**mthfd1, C-1-tetrahydrofolate synthase, cytoplasmic in Xenopus tropicalis**

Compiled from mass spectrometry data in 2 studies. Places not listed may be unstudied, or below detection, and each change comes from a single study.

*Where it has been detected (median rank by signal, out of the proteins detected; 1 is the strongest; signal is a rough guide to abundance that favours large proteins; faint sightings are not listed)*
- toe tip	rank 580 of 2300 (1 study)
- embryo	rank 570 of 1900 (1 study)
- toe tip with claw	rank 710 of 2100 (1 study)
- back skin	rank 780 of 2100 (1 study)